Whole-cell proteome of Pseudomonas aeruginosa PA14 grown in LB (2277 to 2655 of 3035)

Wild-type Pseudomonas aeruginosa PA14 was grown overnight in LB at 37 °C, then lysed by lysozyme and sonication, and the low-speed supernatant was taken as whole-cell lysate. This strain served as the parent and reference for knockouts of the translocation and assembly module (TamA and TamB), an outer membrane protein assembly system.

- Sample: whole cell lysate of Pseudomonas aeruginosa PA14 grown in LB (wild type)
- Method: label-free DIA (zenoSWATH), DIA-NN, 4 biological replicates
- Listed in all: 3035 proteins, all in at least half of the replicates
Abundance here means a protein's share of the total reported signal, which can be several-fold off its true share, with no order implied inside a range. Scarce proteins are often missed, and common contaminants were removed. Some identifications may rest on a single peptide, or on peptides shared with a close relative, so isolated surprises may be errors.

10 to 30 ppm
- aat (Leucyl/phenylalanyl-tRNA--protein transferase)
- alpR (Transcriptional regulator AlpR)
- amgS (histidine kinase)
- amiB (N-acetylmuramoyl-L-alanine amidase)
- aprE (Membrane fusion protein (MFP) family protein)
- arcD (Arginine-ornithine antiporter)
- atuE (Isohexenylglutaconyl-CoA hydratase)
- bfr (Bacterioferritin)
- bifA (Cyclic-di-GMP phosphodiesterase BifA)
- bioB (Biotin synthase)
- birA (Bifunctional ligase/repressor BirA)
- cas3f (Type I-F CRISPR-associated helicase Cas3f)
- cbiD (Cobalt-precorrin-5B C(1)-methyltransferase)
- ccmA (Cytochrome c biogenesis heme-transporting ATPase CcmA)
- ccmD (Heme exporter protein D)
- cioB (Cyanide-insensitive cytochrome bd quinol oxidase subunit II)
- cmoM (tRNA 5-carboxymethoxyuridine methyltransferase)
- cobB (Hydrogenobyrinate a,c-diamide synthase)
- cobT (Nicotinate-nucleotide--dimethylbenzimidazole phosphoribosyltransferase)
- cobU (Bifunctional adenosylcobalamin biosynthesis protein)
- creB (Two-component system response regulator CreB)
- cysT (Sulfate transport system permease protein CysT)
- desT (TetR family transcriptional regulator DesT)
- dinG (ATP-dependent DNA helicase DinG)
- dsbB (Disulfide bond formation protein B)
- dsbD (Thiol:disulfide interchange protein DsbD)
- dtd (D-aminoacyl-tRNA deacylase)
- eagT6 (Type VI secretion system effector EagT6)
- fdxH (Formate dehydrogenase iron-sulfur subunit)
- feoB (Ferrous iron transport protein B)
- flgA (Flagella basal body P-ring formation protein FlgA)
- flgN (Flagellar export chaperone FlgN)
- fliG (Flagellar motor switch protein FliG)
- fliL (Flagellar protein FliL)
- fliP (Flagellar biosynthetic protein FliP)
- fliS (Flagellar secretion chaperone FliS)
- folM (Dihydromonapterin reductase)
- ftsX (Cell division protein FtsX)
- fxsA (Membrane protein FxsA)
- gbcA (Glycine-betaine demethylase subunit GbcA)
- glcD (Glycolate oxidase subunit GlcD)
- glcF (Glycolate oxidase iron-sulfur subunit)
- glnD (Bifunctional uridylyltransferase/uridylyl-removing enzyme)
- gltP (Probable proton/glutamate-aspartate symporter)
- gntR (LacI family DNA-binding transcriptional regulator GntR)
- greB (Transcription elongation factor GreB)
- gspD (Type II secretion system secretin GspD)
- hcnB (Cyanide-forming glycine dehydrogenase subunit HcnB)
- hemJ (Protoporphyrinogen IX oxidase)
- holA (DNA polymerase III subunit delta)
- hpaD (3,4-dihydroxyphenylacetate 2,3-dioxygenase)
- hrpB (ATP-dependent helicase HrpB)
- hscB (Co-chaperone protein HscB homolog)
- hudA (Pyrrole-2-carboxylic acid decarboxylase)
- ihfB (Integration host factor subunit beta)
- iscX (Fe-S cluster assembly protein IscX)
- kefB (Glutathione-regulated potassium-efflux system protein KefB)
- lhpD (Bifunctional delta(1)-pyrroline-2-carboxylate/delta(1)-piperideine-2-carboxylate reductase)
- lptC (Lipopolysaccharide export system protein LptC)
- lpxH (UDP-2,3-diacylglucosamine hydrolase)
- malQ (4-alpha-glucanotransferase)
- mapZ (Cyclic diguanosine monophosphate-binding protein)
- metR (HTH-type transcriptional regulator MetR)
- metXS (Homoserine O-succinyltransferase)
- mexC (Multidrug efflux RND transporter periplasmic adaptor subunit MexC)
- mexQ (Efflux pump membrane transporter)
- mexT (Multidrug efflux system transcriptional regulator MexT)
- mgtE (Magnesium transporter MgtE)
- mksE (Mks condensin complex protein MksE)
- mltF (Membrane-bound lytic murein transglycosylase F)
- mobA (Molybdenum cofactor guanylyltransferase)
- motY (Flagellar protein MotY)
- mrcB (Penicillin-binding protein 1B)
- mucA (Anti-sigma factor MucA)
- mutM (Formamidopyrimidine-DNA glycosylase)
- N8E94_00025 (1-acyl-sn-glycerol-3-phosphate acyltransferase)
- N8E94_00220
- N8E94_00335 (Aminopeptidase)
- N8E94_00525 (Uncharacterized protein)
- N8E94_00545 (Uncharacterized protein)
- N8E94_00660 (LEA type 2 family protein)
- N8E94_00865 (TetR/AcrR family transcriptional regulator)
- N8E94_01050 (Biotin-independent malonate decarboxylase subunit beta)
- N8E94_01080 (LysR substrate-binding domain-containing protein)
- N8E94_01285 (Uncharacterized protein)
- N8E94_01295 (DUF2875 family protein)
- N8E94_01305 (Secreted protein)
- N8E94_01330 (DUF4194 domain-containing protein)
- N8E94_01365 (Histidinol-phosphatase)
- N8E94_01495 (Sulfate ABC transporter ATP-binding protein)
- N8E94_01640 (Alpha/beta hydrolase)
- N8E94_01650 (2OG-Fe(II) oxygenase)
- N8E94_01710 (APC family permease)
- N8E94_01800 (NRDE family protein)
- N8E94_01825 (GTPase/DUF3482 domain-containing protein)
- N8E94_01830 (DUF2868 domain-containing protein)
- N8E94_01885 (HDOD domain-containing protein)
- N8E94_01900 (Multidrug transporter)
- N8E94_01905 (Sel1 repeat family protein)
- N8E94_01930 (GMC family oxidoreductase)
- N8E94_01950 (GNAT family N-acetyltransferase)
- N8E94_02145 (UPF0301 protein N8E94_02145)
- N8E94_02170 (Chemotaxis protein CheW)
- N8E94_02300 (TetR/AcrR family transcriptional regulator)
- N8E94_02670 (siroheme decarboxylase)
- N8E94_02790 (YgcG family protein)
- N8E94_02845 (Metalloregulator ArsR/SmtB family transcription factor)
- N8E94_02880 (MliC family protein)
- N8E94_02905 (NAD(P)/FAD-dependent oxidoreductase)
- N8E94_02920 (HAD family hydrolase)
- N8E94_03135 (Response regulator transcription factor)
- N8E94_03935 (Dihydrodipicolinate synthase family protein)
- N8E94_03950 (GntR family transcriptional regulator)
- N8E94_03970 (B3/4 domain-containing protein)
- N8E94_04025 (NAD(P)/FAD-dependent oxidoreductase)
- N8E94_04075 (Nuclear transport factor 2 family protein)
- N8E94_04365 (Cyclic di-GMP phosphodiesterase)
- N8E94_04605 (YbaY family lipoprotein)
- N8E94_04920 (LysR substrate-binding domain-containing protein)
- N8E94_04960 (Zinc ribbon domain-containing protein)
- N8E94_05105 (Endonuclease/exonuclease/phosphatase family protein)
- N8E94_05145 (DEAD/DEAH box helicase)
- N8E94_05190 (HAD family hydrolase)
- N8E94_05435 (LysR family transcriptional regulator)
- N8E94_05665 (Chloramphenicol acetyltransferase)
- N8E94_05745 (ABC transporter ATP-binding protein)
- N8E94_06355 (SIS domain-containing protein)
- N8E94_06365 (GntR family transcriptional regulator)
- N8E94_06370 (L,D-transpeptidase family protein)
- N8E94_06375 (NUDIX hydrolase)
- N8E94_06515 (DNA repair ATPase)
- N8E94_06580 (Multidrug ABC transporter ATPase)
- N8E94_06605 (GMC family oxidoreductase)
- N8E94_06620 (Chemotaxis protein CheW)
- N8E94_06670 (Flavohemoglobin expression-modulating QEGLA motif protein)
- N8E94_06690 (O-acetyl-ADP-ribose deacetylase)
- N8E94_06795 (ABC transporter ATP-binding protein)
- N8E94_06855 (Na+/H+ antiporter)
- N8E94_07040 (Peptidoglycan DD-metalloendopeptidase family protein)
- N8E94_07315 (Propionyl-CoA synthetase)
- N8E94_07365 (UDP-glucose 6-dehydrogenase)
- N8E94_07470 (ABC transporter ATP-binding protein)
- N8E94_07750 (Mechanosensitive ion channel family protein)
- N8E94_07825 (Thiolase family protein)
- N8E94_08035 (YebG family protein)
- N8E94_08315 (DUF3313 domain-containing protein)
- N8E94_08515 (MerR family transcriptional regulator)
- N8E94_08565 (NAD(P)-dependent oxidoreductase)
- N8E94_08575 (Phosphoethanolamine--lipid A transferase)
- N8E94_08700 (3-isopropylmalate dehydratase)
- N8E94_08705 (Cysteine hydrolase family protein)
- N8E94_08720 (RNA polymerase sigma factor)
- N8E94_08860 (Transporter substrate-binding domain-containing protein)
- N8E94_08925 (UTRA domain-containing protein)
- N8E94_09080 (VacJ family lipoprotein)
- N8E94_09085 (Alpha/beta fold hydrolase)
- N8E94_09095 (Glycine betaine ABC transporter substrate-binding protein)
- N8E94_09125 (GNAT family N-acetyltransferase)
- N8E94_09145 (Alpha/beta hydrolase)
- N8E94_09190 (LysR family transcriptional regulator)
- N8E94_09200 (tRNA-binding protein)
- N8E94_09250 (ABC transporter permease)
- N8E94_09545 (Glycosyl transferase)
- N8E94_09570 (Glycosyltransferase family 4 protein)
- N8E94_09695 (LysR family transcriptional regulator)
- N8E94_09855 (Carbon-nitrogen hydrolase family protein)
- N8E94_09925 (RND family transporter)
- N8E94_10030 (Helix-turn-helix transcriptional regulator)
- N8E94_10135 (Glutathione S-transferase)
- N8E94_10390 (Lipoprotein-releasing ABC transporter permease subunit)
- N8E94_10450 (HAD-IA family hydrolase)
- N8E94_10575 (Alpha/beta fold hydrolase)
- N8E94_10690 (Alpha/beta hydrolase)
- N8E94_11040 (ABC transporter permease)
- N8E94_11105 (LysR substrate-binding domain-containing protein)
- N8E94_11125 (Spermidine synthase)
- N8E94_11170 (Universal stress protein)
- N8E94_11205 (Glutathione peroxidase)
- N8E94_11815 (TerB N-terminal domain-containing protein)
- N8E94_11835 (Uncharacterized protein)
- N8E94_12095 (Quinone oxidoreductase)
- N8E94_12535 (Aliphatic sulfonate ABC transporter substrate-binding protein)
- N8E94_12615 (Lipoprotein)
- N8E94_12630 (GNAT family N-acetyltransferase)
- N8E94_12745 (Secreted protein)
- N8E94_12760 (CusA/CzcA family heavy metal efflux RND transporter)
- N8E94_12780 (BlaI/MecI/CopY family transcriptional regulator)
- N8E94_12925 (DUF1641 domain-containing protein)
- N8E94_13035 (VOC family protein)
- N8E94_13045 (GNAT family N-acetyltransferase)
- N8E94_13260 (Leucine-rich repeat-containing serine/threonine-protein kinase)
- N8E94_13410 (Fumarylacetoacetate hydrolase family protein)
- N8E94_13625 (DUF4946 domain-containing protein)
- N8E94_13685 (Bro-N domain-containing protein)
- N8E94_14165 (ABC transporter ATP-binding protein)
- N8E94_14470 (Cytochrome c)
- N8E94_14695 (DNA-binding protein)
- N8E94_14705 (Uncharacterized protein)
- N8E94_14770 (Transcriptional regulator)
- N8E94_14935 (Class I SAM-dependent methyltransferase)
- N8E94_14975 (DUF2892 domain-containing protein)
- N8E94_14980 (M42 family peptidase)
- N8E94_14985 (Hemerythrin domain-containing protein)
- N8E94_15045 (Glutathione-dependent formaldehyde dehydrogenase)
- N8E94_15255 (Nuclear transport factor 2 family protein)
- N8E94_15260 (DUF2855 family protein)
- N8E94_15520 (ABC transporter ATP-binding protein)
- N8E94_15585 (Antibiotic biosynthesis monooxygenase)
- N8E94_15595 (Secreted protein)
- N8E94_15650 (Thiamine pyrophosphate-binding protein)
- N8E94_15855 (MmcQ/YjbR family DNA-binding protein)
- N8E94_15990 (I78 family peptidase inhibitor)
- N8E94_16115 (RimK family protein)
- N8E94_16215 (Class I SAM-dependent methyltransferase)
- N8E94_16365 (2OG-Fe(II) oxygenase)
- N8E94_16390 (Lipoprotein)
- N8E94_16635 (50S ribosome-binding protein YggL)
- N8E94_16640 (Prolyl-tRNA synthetase associated domain-containing protein)
- N8E94_16670 (TetR/AcrR family transcriptional regulator)
- N8E94_16795 (Extracellular solute-binding protein)
- N8E94_17080 (Helix-turn-helix transcriptional regulator)
- N8E94_17115 (Universal stress protein)
- N8E94_17200 (Acetyl-CoA C-acetyltransferase)
- N8E94_17225 (Alpha-E domain-containing protein)
- N8E94_17245 (EAL domain-containing protein)
- N8E94_17630 (RHS repeat protein)
- N8E94_17690 (DUF5086 domain-containing protein)
- N8E94_17725 (DUF4893 domain-containing protein)
- N8E94_17735 (Response regulator)
- N8E94_17885 (Helix-turn-helix transcriptional regulator)
- N8E94_17900 (Transporter substrate-binding domain-containing protein)
- N8E94_17910 ((2Fe-2S)-binding protein)
- N8E94_17915 (Xanthine dehydrogenase family protein molybdopterin-binding subunit)
- N8E94_18135 (Alpha/beta hydrolase)
- N8E94_18190 (Heavy metal translocating P-type ATPase)
- N8E94_18315 (GntR family transcriptional regulator)
- N8E94_18470 (N-methyl-d-aspartate receptor nmdar2c subunit)
- N8E94_18530 (Lipoprotein)
- N8E94_18620 (DUF2802 domain-containing protein)
- N8E94_18760 (Heavy metal response regulator transcription factor)
- N8E94_18905 (DUF3772 domain-containing protein)
- N8E94_18910 (Class I SAM-dependent methyltransferase)
- N8E94_18925 (Uncharacterized protein)
- N8E94_19005 (Uncharacterized protein)
- N8E94_19100 (PhzF family phenazine biosynthesis protein)
- N8E94_19255 (Sigma-54 dependent transcriptional regulator)
- N8E94_19270 (Class I SAM-dependent methyltransferase)
- N8E94_19455 (YcgL domain-containing protein N8E94_19455)
- N8E94_19480 (TetR family transcriptional regulator)
- N8E94_19810 (TetR/AcrR family transcriptional regulator)
- N8E94_19820 (Agmatine deiminase family protein)
- N8E94_19875 (Phytanoyl-CoA dioxygenase family protein)
- N8E94_19980 (protein acetyllysine N-acetyltransferase)
- N8E94_20045 (DNA-binding protein)
- N8E94_20175 (Cytochrome c-type protein)
- N8E94_20280 (S-type pyocin domain-containing protein)
- N8E94_20325 (UTRA domain-containing protein)
- N8E94_20350 (NAD(P)H-quinone oxidoreductase)
- N8E94_20405 (DUF4234 domain-containing protein)
- N8E94_20470 (Lysozyme inhibitor LprI family protein)
- N8E94_20500 (Dual-specificity RNA pseudouridine synthase RluF)
- N8E94_20690 (High-affinity branched-chain amino acid ABC transporter permease LivM)
- N8E94_20720 (Short chain dehydrogenase)
- N8E94_20765 (Na+/H+ antiporter subunit E)
- N8E94_20790 (30S ribosomal protein S3)
- N8E94_20795 (Glycerate kinase)
- N8E94_20825 (Beta-agarase)
- N8E94_20990 (OB-fold domain-containing protein)
- N8E94_20995 (IclR family transcriptional regulator)
- N8E94_21305 (Acylphosphatase)
- N8E94_21370 (MarR family transcriptional regulator)
- N8E94_21515 (DUF1456 family protein)
- N8E94_21810 (ABC transporter ATP-binding protein/permease)
- N8E94_21980 (Secreted protein)
- N8E94_22065 (VOC family protein)
- N8E94_22085 (Aminotransferase class V-fold PLP-dependent enzyme)
- N8E94_22100 (Haloacid dehalogenase type II)
- N8E94_22135 (VOC family protein)
- N8E94_22960 (Phosphate transporter)
- N8E94_23120 (DUF58 domain-containing protein)
- N8E94_23140 (Tetratricopeptide repeat protein)
- N8E94_23270 (ACP phosphodiesterase)
- N8E94_23425 (DUF190 domain-containing protein)
- N8E94_23800 (ABC transporter ATP-binding protein)
- N8E94_23860 (Superoxide dismutase)
- N8E94_23900 (YhdP family protein)
- N8E94_23975 (DUF2138 domain-containing protein)
- N8E94_24095 (Fe2+-dependent dioxygenase)
- N8E94_24430 (Pilus assembly protein PilX)
- N8E94_24525 (Uncharacterized protein)
- N8E94_24885 (Type II secretion system protein H)
- N8E94_24900 (Pilus assembly protein)
- N8E94_25020 (TraR/DksA family transcriptional regulator)
- N8E94_25030 (DUF4105 domain-containing protein)
- N8E94_25180 (DUF3015 domain-containing protein)
- N8E94_25195 (CopD family protein)
- N8E94_25580 (Protein TonB)
- N8E94_25630 (MlaD family protein)
- N8E94_25765 (Hemin-degrading factor)
- N8E94_25775 (Rieske (2Fe-2S) protein)
- N8E94_25800 (PhzF family phenazine biosynthesis protein)
- N8E94_26065 (UPF0125 protein N8E94_26065)
- N8E94_26085 (L-lactate permease)
- N8E94_26460 (NUDIX hydrolase)
- N8E94_26660 (AsmA family protein)
- N8E94_27160 (5-guanidino-2-oxopentanoate decarboxylase)
- N8E94_27240 (Aldo/keto reductase)
- N8E94_27245 (Metal ABC transporter ATPase)
- N8E94_27275 (O-antigen ligase family protein)
- N8E94_27295 (Antimicrobial resistance protein Mig-14)
- N8E94_27315 (Lipopolysaccharide kinase InaA family protein)
- N8E94_27540 (SPOR domain-containing protein)
- N8E94_27555 (DUF971 domain-containing protein)
- N8E94_27655 (Amino acid ABC transporter permease)
- N8E94_27685 (NUDIX hydrolase)
- N8E94_27765 (ABC transporter substrate-binding protein)
- N8E94_27950 (Murein hydrolase activator EnvC)
- N8E94_28235 (Acyl-CoA thioesterase)
- N8E94_28355 (Inorganic triphosphatase)
- N8E94_28445 (Cell division protein ZapA)
- N8E94_28550 (UPF0178 protein N8E94_28550)
- N8E94_28665 (Magnesium transporter CorA family protein)
- N8E94_28825 (Acetyl-CoA hydrolase/transferase family protein)
- N8E94_29060 (Helicase)
- N8E94_29135 (Hemolysin family protein)
- N8E94_29500 (YeeE/YedE family protein)
- N8E94_29515 (GNAT family N-acetyltransferase)
- N8E94_29645 (Glycosyltransferase)
- N8E94_29780 (histidine kinase)
- N8E94_29875 (Methionine ABC transporter ATP-binding protein)
- nadD (Probable nicotinate-nucleotide adenylyltransferase)
- nhaP2 (K(+)/H(+) antiporter NhaP2)
- nqrD (Na(+)-translocating NADH-quinone reductase subunit D)
- nuoA (NADH-quinone oxidoreductase subunit A)
- opdQ (Porin OpdQ)
- oscA (Sulfur starvation response protein OscA)
- paaP (Aminopeptidase PaaP)
- pcaC (4-carboxymuconolactone decarboxylase)
- pchR (Pyochelin biosynthesis transcriptional regulator PchR)
- phnW (2-aminoethylphosphonate--pyruvate transaminase)
- phoQ (histidine kinase)
- pilK (protein-glutamate O-methyltransferase)
- plsX (Phosphate acyltransferase)
- pmrB (histidine kinase)
- pqsA (Anthranilate--CoA ligase)
- priA (Primosomal protein N')
- prmC (Release factor glutamine methyltransferase)
- queD (6-carboxy-5,6,7,8-tetrahydropterin synthase)
- queE (7-carboxy-7-deazaguanine synthase)
- recG (ATP-dependent DNA helicase RecG)
- rlmD (23S rRNA (uracil(1939)-C(5))-methyltransferase RlmD)
- rlmE (Ribosomal RNA large subunit methyltransferase E)
- rsmB (16S rRNA (cytosine(967)-C(5))-methyltransferase)
- rsmC (Ribosomal RNA small subunit methyltransferase C)
- ruvX (Putative pre-16S rRNA nuclease)
- selO (Protein adenylyltransferase SelO)
- sfsA (Sugar fermentation stimulation protein homolog)
- siaB (Biofilm formation regulator kinase SiaB)
- soxR (Redox-sensitive transcriptional activator SoxR)
- sstT (Serine/threonine transporter SstT)
- tagR (Type VI secretion system-associated regulator TagR)
- thiC (Phosphomethylpyrimidine synthase)
- tolA (Cell envelope integrity protein TolA)
- tpsB1 (Two-partner secretion system transporter TpsB2)
- treA (Periplasmic trehalase)
- triB (Triclosan efflux RND transporter adaptor protein TriB)
- trmL (tRNA (cytidine(34)-2'-O)-methyltransferase)
- tsaD (tRNA N6-adenosine threonylcarbamoyltransferase)
- tssM (Type VI secretion system membrane subunit TssM)
- ubiU (Ubiquinone biosynthesis protein UbiU)
- ubiV (Ubiquinone biosynthesis protein UbiV)
- ureA (Urease subunit gamma)
- waaA (3-deoxy-D-manno-octulosonic acid transferase)
- wspE (histidine kinase)
- xcpS (General secretion pathway protein F)
- xcpY (Type II secretion system protein L)
- xseA (Exodeoxyribonuclease 7 large subunit)
- ybeY (Endoribonuclease YbeY)
- yedF (Sulfurtransferase-like selenium metabolism protein YedF)